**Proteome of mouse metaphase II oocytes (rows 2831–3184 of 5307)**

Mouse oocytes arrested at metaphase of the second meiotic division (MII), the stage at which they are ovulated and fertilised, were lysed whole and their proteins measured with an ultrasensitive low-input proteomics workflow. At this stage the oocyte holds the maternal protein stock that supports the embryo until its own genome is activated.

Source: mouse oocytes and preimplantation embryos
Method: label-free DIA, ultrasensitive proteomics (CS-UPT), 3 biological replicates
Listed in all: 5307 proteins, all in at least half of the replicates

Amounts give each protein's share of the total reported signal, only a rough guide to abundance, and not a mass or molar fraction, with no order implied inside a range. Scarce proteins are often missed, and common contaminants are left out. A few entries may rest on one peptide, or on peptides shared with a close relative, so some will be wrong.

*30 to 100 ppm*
Acetyl-CoA carboxylase 2 (Acacb); Kynurenine formamidase (Afmid); 1-acyl-sn-glycerol-3-phosphate acyltransferase epsilon (Agpat5); Anterior gradient protein 3 (Agr3); A-kinase anchor protein 17B (Akap17b); Aldo-keto reductase family 1 member B7 (Akr1b7); Fructose-bisphosphate aldolase C (Aldoc); Chitobiosyldiphosphodolichol beta-mannosyltransferase (Alg1); Alpha-1,3/1,6-mannosyltransferase ALG2 (Alg2); Ankyrin repeat domain-containing protein 27 (Ankrd27); Anoctamin-10 (Ano10); Annexin A2 (Anxa2); Amyloid-beta A4 precursor protein-binding family A member 2 (Apba2); RNA helicase aquarius (Aqr); ADP-ribosylation factor 4 (Arf4); Armadillo repeat-containing protein 6 (Armc6); Arf-GAP with SH3 domain, ANK repeat and PH domain-containing protein 1 (Asap1); Beclin 1-associated autophagy-related key regulator (Atg14); Phospholipid-transporting ATPase 11C (Atp11c).
Plasma membrane calcium-transporting ATPase 4 (Atp2b4); ATP synthase F(0) complex subunit j, mitochondrial (Atp5mj); Small ribosomal subunit protein mS38 (Aurkaip1); Aurora kinase C (Aurkc); BRISC and BRCA1-A complex member 1 (Babam1); BRISC and BRCA1-A complex member 2 (Babam2); Bcl-2-like protein 13 (Bcl2l13); Dual E2 ubiquitin-conjugating enzyme/E3 ubiquitin-protein ligase BIRC6 (Birc6); Polycomb complex protein BMI-1 (Bmi1); Breast cancer type 2 susceptibility protein homolog (Brca2); BTB/POZ domain-containing protein 1 (Btbd1); Carbonic anhydrase 1 (Ca1); Calmodulin-lysine N-methyltransferase (Camkmt); Cyclin-L2 (Ccnl2); Cyclin-T2 (Ccnt2); Pre-mRNA-processing factor 17 (Cdc40); Centromere protein O (Cenpo); Centrosomal protein of 164 kDa (Cep164); Centrosomal protein of 170 kDa protein B (Cep170b).
Ceramide synthase 5 (Cers5); Ceramide transfer protein (Cert1); Centrin-2 (Cetn2); Chromodomain-helicase-DNA-binding protein 1-like (Chd1l); Charged multivesicular body protein 3 (Chmp3); H(+)/Cl(-) exchange transporter 7 (Clcn7); CAP-Gly domain-containing linker protein 1 (Clip1); CAP-Gly domain-containing linker protein 2 (Clip2); Clustered mitochondria protein homolog (Cluh); Clavesin-2 (Clvs2); Collagen alpha-2(IV) chain (Col4a2); COMM domain-containing protein 3 (Commd3); NADPH-dependent 3-demethoxyubiquinone 3-hydroxylase, mitochondrial (Coq7); Cytochrome c oxidase subunit 7A2, mitochondrial (Cox7a2); Cartilage-associated protein (Crtap); Casein kinase I isoform epsilon (Csnk1e); Casein kinase I isoform gamma-3 (Csnk1g3); Cholesterol 24-hydroxylase (Cyp46a1); Disabled homolog 2 (Dab2).
DENN domain-containing protein 1A (Dennd1a); Short-chain dehydrogenase/reductase 3 (Dhrs3); ATP-dependent RNA helicase DHX29 (Dhx29); ATP-dependent DNA/RNA helicase DHX36 (Dhx36); Divergent protein kinase domain 2A (Dipk2a); Disks large homolog 1 (Dlg1); Dedicator of cytokinesis protein 9 (Dock9); Protein DOP1A (Dop1a); Kinetochore-associated protein DSN1 homolog (Dsn1); Protein ECT2 (Ect2); Endothelial differentiation-related factor 1 (Edf1); Polycomb protein EED (Eed); Eukaryotic translation initiation factor 2D (Eif2d); Eukaryotic translation initiation factor 3 subunit M (Eif3m); Eukaryotic translation initiation factor 4 gamma 3 (Eif4g3); EARP and GARP complex-interacting protein 1 (Eipr1); ER membrane protein complex subunit 6 (Emc6); Epithelial-stromal interaction protein 1 (Epsti1); Enhancer of rudimentary homolog (Erh).
Exocyst complex component 4 (Exoc4); Exosome complex component RRP40 (Exosc3); Ezrin (Ezr); Protein FAM117A (Fam117a); Protein FAM221A (Fam221a); Protein FAM234A (Fam234a); F-box/SPRY domain-containing protein 1 (Fbxo45); F-BAR and double SH3 domains protein 2 (Fchsd2); Filamin-C (Flnc); Flotillin-1 (Flot1); Flavin-containing monooxygenase 3 (Fmo3); Flavin-containing monooxygenase 5 (Fmo5); FYVE and coiled-coil domain-containing protein 1 (Fyco1); Glutaryl-CoA dehydrogenase, mitochondrial (Gcdh); Intron Large complex component GCFC2 (Gcfc2); Glutamate--cysteine ligase catalytic subunit (Gclc); Ribosome-releasing factor 2, mitochondrial (Gfm2); ADP-ribosylation factor-binding protein GGA2 (Gga2); ARF GTPase-activating protein GIT1 (Git1).
Glycolipid transfer protein (Gltp); GRIP1-associated protein 1 (Gripap1); Transcription initiation factor IIB (Gtf2b); Histone H2B type 1-A (H2bc1); HAUS augmin-like complex subunit 1 (Haus1); HBS1-like protein (Hbs1l); E3 ubiquitin-protein ligase HERC2 (Herc2); Probable E3 ubiquitin-protein ligase HERC4 (Herc4); Protein HGH1 homolog (Hgh1); HIG1 domain family member 1A, mitochondrial (Higd1a); Heme oxygenase 2 (Hmox2); Protein Hook homolog 3 (Hook3); Hippocalcin-like protein 1 (Hpcal1); Heat shock factor 2-binding protein (Hsf2bp); Heat shock 70 kDa protein 14 (Hspa14); IgE-binding protein (Iap); Inositol monophosphatase 1 (Impa1); Inositol monophosphatase 2 (Impa2); Inhibin alpha chain (Inha).
IQ motif and SEC7 domain-containing protein 1 (Iqsec1); E3 ubiquitin-protein ligase Itchy (Itch); Integrin beta-5 (Itgb5); Intersectin-1 (Itsn1); Junctional adhesion molecule C (Jam3); BTB/POZ domain-containing protein KCTD3 (Kctd3); Kelch-like protein 18 (Klhl18); Laminin subunit gamma-2 (Lamc2); LEM domain-containing protein 2 (Lemd2); Octanoyl-[acyl-carrier-protein]:protein N-octanoyltransferase LIPT2, mitochondrial (Lipt2); Lethal(2) giant larvae protein homolog 1 (Llgl1); Acyl-CoA:lysophosphatidylglycerol acyltransferase 1 (Lpgat1); Core histone macro-H2A.1 (Macroh2a1); E3 ubiquitin-protein transferase MAEA (Maea); Microtubule-associated protein 1B (Map1b); Methylcrotonoyl-CoA carboxylase subunit alpha, mitochondrial (Mccc1); Methylmalonyl-CoA epimerase, mitochondrial (Mcee); Multiple C2 and transmembrane domain-containing protein 2 (Mctp2); Mediator of RNA polymerase II transcription subunit 15 (Med15).
Mediator of RNA polymerase II transcription subunit 22 (Med22); Mediator of RNA polymerase II transcription subunit 23 (Med23); Mesoderm-specific transcript protein (Mest); Mitofusin-2 (Mfn2); Mitochondrial intermediate peptidase (Mipep); Protein AF-10 (Mllt10); MOB kinase activator 1B (Mob1b/Mob1a); Methylthioribose-1-phosphate isomerase (Mri1); Large ribosomal subunit protein mL62 (Mrpl58); Small ribosomal subunit protein mS34 (Mrps34); Myocardin-related transcription factor A (Mrtfa); NADH-ubiquinone oxidoreductase chain 4 (Mtnd4); Protein MTSS 1 (Mtss1); Myosin-14 (Myh14); NGFI-A-binding protein 2 (Nab2); Nanos homolog 2 (Nanos2); Nuclear receptor coactivator 5 (Ncoa5); NADH dehydrogenase [ubiquinone] iron-sulfur protein 5 (Ndufs5); NADH dehydrogenase [ubiquinone] iron-sulfur protein 6, mitochondrial (Ndufs6).
NF-kappa-B inhibitor beta (Nfkbib); Ninjurin-2 (Ninj2); NF-kappa-B-activating protein (Nkap); Nuclear pore complex protein Nup155 (Nup155); Opioid growth factor receptor (Ogfr); Oxidative stress-responsive serine-rich protein 1 (Oser1); OTU domain-containing protein 5 (Otud5); Prolyl 3-hydroxylase 1 (P3h1); Protein kinase C and casein kinase II substrate protein 3 (Pacsin3); Protein PALS1 (Pals1); Membrane progestin receptor delta (Paqr6); PCI domain-containing protein 2 (Pcid2); Programmed cell death protein 2 (Pdcd2); cGMP-inhibited 3',5'-cyclic phosphodiesterase 3A (Pde3a); PDZ and LIM domain protein 7 (Pdlim7); Protein PET117 homolog, mitochondrial (Pet117); Prefoldin subunit 5 (Pfdn5); PH domain leucine-rich repeat-containing protein phosphatase 2 (Phlpp2); Phosphatidylinositol 4,5-bisphosphate 3-kinase catalytic subunit alpha isoform (Pik3ca).
Peptidyl-prolyl cis-trans isomerase NIMA-interacting 1 (Pin1); Membrane-associated tyrosine- and threonine-specific cdc2-inhibitory kinase (Pkmyt1); Plakophilin-1 (Pkp1); 85/88 kDa calcium-independent phospholipase A2 (Pla2g6); Phospholipid phosphatase 3 (Plpp3); Plexin-A1 (Plxna1); Pinin (Pnn); GDP-fucose protein O-fucosyltransferase 2 (Pofut2); DNA polymerase iota (Poli); DNA-directed RNA polymerase II subunit RPB1 (Polr2a); DNA-directed RNA polymerase II subunit RPB2 (Polr2b); Phosphopantothenate--cysteine ligase (Ppcs); Liprin-alpha-2 (Ppfia2); Serine/threonine-protein phosphatase PP1-gamma catalytic subunit (Ppp1cc); Protein phosphatase 1 regulatory inhibitor subunit 16B (Ppp1r16b); Lysosomal thioesterase PPT2 (Ppt2); Polyglutamine-binding protein 1 (Pqbp1); PRA1 family protein 2 (Praf2); Histone-lysine N-methyltransferase PRDM16 (Prdm16).
U4/U6 small nuclear ribonucleoprotein Prp3 (Prpf3); Pre-mRNA-processing factor 40 homolog A (Prpf40a); Inactive serine protease 35 (Prss35); Presenilin-1 (Psen1); Proline-serine-threonine phosphatase-interacting protein 1 (Pstpip1); Protein tyrosine phosphatase type IVA 2 (Ptp4a2); Putative peptidyl-tRNA hydrolase PTRHD1 (Ptrhd1); Pseudouridylate synthase 7 homolog (Pus7); Glycogen phosphorylase, liver form (Pygl); Ras-related protein Rab-35 (Rab35); Ras-related protein Rab-4A (Rab4a); GEL complex subunit OPTI (Rab5if); RAF proto-oncogene serine/threonine-protein kinase (Raf1); Ras-specific guanine nucleotide-releasing factor RalGPS2 (Ralgps2); RNA-binding protein 39 (Rbm39); Retroelement silencing factor 1 (Resf1); Inactive rhomboid protein 2 (Rhbdf2); Beta-citrylglutamate synthase B (Rimklb); RING finger protein 24 (Rnf24).
Ribosomal protein S6 kinase beta-2 (Rps6kb2); Ribosome-binding protein 1 (Rrbp1); Regulatory solute carrier protein family 1 member 1 (Rsc1a1); Reticulon-4 (Rtn4); RWD domain-containing protein 1 (Rwdd1); Scaffold attachment factor B2 (Safb2); Secretogranin-3 (Scg3); Sodium channel and clathrin linker 1 (Sclt1); Protein SCO2 homolog, mitochondrial (Sco2); Protein-associating with the carboxyl-terminal domain of ezrin (Scyl3); Succinate dehydrogenase assembly factor 3, mitochondrial (Sdhaf3); Secretion-regulating guanine nucleotide exchange factor (Sergef); Splicing factor 1 (Sf1); Splicing factor 3B subunit 5 (Sf3b5); Protein Shroom2 (Shroom2); NAD-dependent protein lipoamidase sirtuin-4, mitochondrial (Sirt4); Solute carrier family 12 member 6 (Slc12a6); Mitochondrial 2-oxoglutarate/malate carrier protein (Slc25a11); Brain mitochondrial carrier protein 1 (Slc25a14).
Mitochondrial glutamate carrier 1 (Slc25a22); Solute carrier family 25 member 48 (Slc25a48); UDP-galactose translocator (Slc35a2); Cystine/glutamate transporter (Slc7a11); Sodium/hydrogen exchanger 8 (Slc9a8); SWI/SNF-related matrix-associated actin-dependent regulator of chromatin subfamily D member 2 (Smarcd2); Snurportin-1 (Snupn); Sorting nexin-15 (Snx15); Sorting nexin-16 (Snx16); Kinetochore protein Spc24 (Spc24); Serine palmitoyltransferase 1 (Sptlc1); Splicing regulatory glutamine/lysine-rich protein 1 (Srek1); Serine/arginine-rich splicing factor 5 (Srsf5); Serine/threonine-protein kinase 24 (Stk24); Striatin-4 (Strn4); Syntaxin-6 (Stx6); Polycomb protein Suz12 (Suz12); DNA repair protein SWI5 homolog (Swi5); Synaptotagmin-like protein 2 (Sytl2).
Transcriptional adapter 3 (Tada3); Transcription initiation factor TFIID subunit 5 (Taf5); Transport and Golgi organization 2 homolog (Tango2); Protein TASOR 2 (Tasor2); TBC1 domain family member 23 (Tbc1d23); Treacle protein (Tcof1); Tudor domain-containing protein 7 (Tdrd7); Terminal nucleotidyltransferase 4A (Tent4a); Methylcytosine dioxygenase TET2 (Tet2); tRNA (guanine(6)-N(2))-methyltransferase THUMP3 (Thumpd3); Rho guanine nucleotide exchange factor TIAM2 (Tiam2); TERF1-interacting nuclear factor 2 (Tinf2); Triokinase/FMN cyclase (Tkfc); Transmembrane emp24 domain-containing protein 3 (Tmed3); Putative divalent cation/proton antiporter TMEM165 (Tmem165); Transmembrane protein 19 (Tmem19); Sigma intracellular receptor 2 (Tmem97); TOM1-like protein 2 (Tom1l2); Torsin-1A-interacting protein 1 (Tor1aip1).
Tropomyosin alpha-1 chain (Tpm1); Trafficking protein particle complex subunit 4 (Trappc4); Trafficking protein particle complex subunit 9 (Trappc9); CCA tRNA nucleotidyltransferase 1, mitochondrial (Trnt1); Alpha-tocopherol transfer protein-like (Ttpal); Thioredoxin, mitochondrial (Txn2); Ubiquitin conjugation factor E4 A (Ube4a); Protein unc-119 homolog B (Unc119b); Cytochrome b-c1 complex subunit 6, mitochondrial (Uqcrh); Protein virilizer homolog (Virma); Intermembrane lipid transfer protein VPS13A (Vps13a); Syndetin (Vps50); Vesicle transport through interaction with t-SNAREs homolog 1A (Vti1a); WD repeat-containing protein 11 (Wdr11); WD repeat-containing protein 18 (Wdr18); WD repeat-containing protein 20 (Wdr20); Synaptobrevin homolog YKT6 (Ykt6); ATP-dependent zinc metalloprotease YME1L1 (Yme1l1); Threonylcarbamoyl-AMP synthase (Yrdc).
Zinc finger CCCH domain-containing protein 18 (Zc3h18); Zinc finger CCCH-type antiviral protein 1 (Zc3hav1); Zinc finger FYVE domain-containing protein 21 (Zfyve21); BUB3-interacting and GLEBS motif-containing protein ZNF207 (Znf207); E3 SUMO-protein ligase ZNF451 (Znf451); Zinc finger protein 706 (Znf706).

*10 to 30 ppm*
Brefeldin A-inhibited guanine nucleotide-exchange protein 2 (Arfgef2); Armadillo-like helical domain-containing protein 3 (Armh3); ATP synthase F(0) complex subunit k, mitochondrial (Atp5mk); Beta-2-microglobulin (B2m); Bcl-2-associated transcription factor 1 (Bclaf1); Ribosome biogenesis protein BRX1 homolog (Brix1); Calpain-7 (Capn7); Centromere protein H (Cenph); Centrin-1 (Cetn1); Cleavage stimulation factor subunit 3 (Cstf3).
DNL-type zinc finger protein (Dnlz); Deoxyhypusine hydroxylase (Dohh); Diphthine methyltransferase (Dph7); Dr1-associated corepressor (Drap1); Ribonuclease 3 (Drosha); RNA polymerase II elongation factor ELL (Ell); Exosome complex component MTR3 (Exosc6); DNA replication complex GINS protein PSF1 (Gins1); Glucocorticoid-induced transcript 1 protein (Glcci1); Guanine nucleotide-binding protein G(I)/G(S)/G(T) subunit beta-1 (Gnb1).
Golgi SNAP receptor complex member 1 (Gosr1); Hydroxyacylglutathione hydrolase, mitochondrial (Hagh); High mobility group protein B3 (Hmgb3); Heat shock factor-binding protein 1 (Hsbp1); Interleukin enhancer-binding factor 3 (Ilf3); KIF-binding protein (Kifbp); Kelch-like protein 8 (Klhl8); Cytosol aminopeptidase (Lap3); MOB kinase activator 2 (Mob2); Small ribosomal subunit protein bS1m (Mrps28).
5-cytosine rRNA methyltransferase NSUN4 (Nsun4); NudC domain-containing protein 1 (Nudcd1); Oxysterol-binding protein-related protein 11 (Osbpl11); Ubiquitin thioesterase OTUB2 (Otub2); 2',5'-phosphodiesterase 12 (Pde12); Protein arginine N-methyltransferase 1 (Prmt1); Protein PRRC2A (Prrc2a); PC4 and SFRS1-interacting protein (Psip1); Cell cycle checkpoint protein RAD17 (Rad17); RNA guanine-N7 methyltransferase activating subunit (Ramac).
RB1-inducible coiled-coil protein 1 (Rb1cc1); Serine hydrolase RBBP9 (Rbbp9); RNA-binding protein 3 (Rbm3); Regulator of G-protein signaling 2 (Rgs2); Secretory carrier-associated membrane protein 1 (Scamp1); Nucleoporin SEH1 (Seh1l); Splicing factor 3A subunit 2 (Sf3a2); Mitochondrial outer membrane protein SLC25A46 (Slc25a46); SPARC-related modular calcium-binding protein 2 (Smoc2); Vacuolar-sorting protein SNF8 (Snf8).
DNA-dependent metalloprotease SPRTN (Sprtn); Inactive C-alpha-formylglycine-generating enzyme 2 (Sumf2); SUN domain-containing protein 1 (Sun1); Transmembrane emp24 domain-containing protein 2 (Tmed2); Trafficking protein particle complex subunit 2 (Trappc2); Thioredoxin domain-containing protein 15 (Txndc15); E3 ubiquitin-protein ligase UBR2 (Ubr2); Uridine 5'-monophosphate synthase (Umps); Intermembrane lipid transfer protein VPS13C (Vps13c); Vacuolar protein sorting-associated protein 16 homolog (Vps16).
WASH complex subunit 5 (Washc5); WW domain-binding protein 11 (Wbp11); Zinc finger protein 768 (Znf768).